== ND2, NADH-ubiquinone oxidoreductase chain 2 in Gallus gallus [A0A0B4ZV97] ==

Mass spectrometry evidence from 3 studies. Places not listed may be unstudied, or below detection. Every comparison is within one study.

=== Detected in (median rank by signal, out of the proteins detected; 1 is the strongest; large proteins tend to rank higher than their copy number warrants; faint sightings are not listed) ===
chondrogenic micromass culture	rank 1600 of 5900 (1 study)
liver	rank 2100 of 5300 (1 study)
brain	rank 2500 of 6300 (1 study)

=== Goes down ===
chondrogenic micromass cultures from chicken embryonic limb bud chondroprogenitor cells | day 15 vs day 1 of chondrogenic culture | 1.7x (n=3)